**Ube3d Stathmin in Rattus norvegicus [A0ABK0L7R4]**

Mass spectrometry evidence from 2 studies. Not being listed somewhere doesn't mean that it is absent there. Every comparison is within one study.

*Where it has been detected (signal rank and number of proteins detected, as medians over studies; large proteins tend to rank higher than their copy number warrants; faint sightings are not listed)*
* INS-1E cells: no. 1200 of 10000 (1 study)
* heart primordium: no. 4300 of 7200 (1 study)

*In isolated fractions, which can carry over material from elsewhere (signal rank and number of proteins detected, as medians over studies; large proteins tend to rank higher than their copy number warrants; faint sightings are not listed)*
* INS-1E cells, cytoplasm: no. 380 of 6800 (1 study)

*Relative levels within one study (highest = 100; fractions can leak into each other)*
* fractions of INS-1E cells: cytoplasm 100, whole 23, membranes 1, nucleus 1

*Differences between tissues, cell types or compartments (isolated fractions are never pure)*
* cytoplasm vs total lysate, in Rattus norvegicus INS-1E cells: 3.4x higher (n=3)
* membrane fraction vs total lysate, in Rattus norvegicus INS-1E cells: 23x lower (n=3)
* nucleus vs total lysate, in Rattus norvegicus INS-1E cells: 26x lower (n=3)